# Zinc metalloproteinase nas-34 (hch-1), Caenorhabditis elegans

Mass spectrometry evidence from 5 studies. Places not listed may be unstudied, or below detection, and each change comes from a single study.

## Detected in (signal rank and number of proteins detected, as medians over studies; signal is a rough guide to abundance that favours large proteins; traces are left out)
- whole organism [#2000 of 5200 (2 studies, 1800 to 2200)]

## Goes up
- day 6 vs day 0, wild type — insoluble protein aggregates from Caenorhabditis elegans — 57× (n=3)
- ufd-3 mutant vs wild type — whole Caenorhabditis elegans worms — 5× (n=3)
- daf-2(e1370) vs wild type, both at day 15 of adulthood — whole adult C. elegans worms — 2.5× (n=4)
- metformin (100 mM) vs untreated, in wild-type worms — whole wild-type Caenorhabditis elegans worms grown on E. coli — 1.7× (n=3)